== Sus scrofa SLC2A4 (Solute carrier family 2, facilitated glucose transporter member 4) [ENSSSCP00000022419] ==

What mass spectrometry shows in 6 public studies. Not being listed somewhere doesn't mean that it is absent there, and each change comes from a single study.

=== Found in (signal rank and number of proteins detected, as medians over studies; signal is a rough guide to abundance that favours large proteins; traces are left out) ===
• heart [rank 1000 of 2400 (1 study)]
• heart left ventricle [rank 1500 of 3500 (1 study)]
• breast [rank 1400 of 2200 (1 study)]
• right ventricle [rank 2300 of 5000 (1 study)]
• left ventricle [rank 2400 of 5000 (1 study)]
• right atrium [rank 2900 of 5200 (1 study)]
• left atrium [rank 3000 of 5200 (1 study)]
• longissimus dorsi muscle [rank 3200 of 5100 (1 study)]

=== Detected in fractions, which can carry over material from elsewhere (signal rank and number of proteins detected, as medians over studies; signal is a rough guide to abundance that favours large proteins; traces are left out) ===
• gastric parietal cells, tubulovesicles [rank 480 of 2400 (1 study)]
• gastric parietal cells, stimulation-associated vesicles [rank 590 of 2400 (1 study)]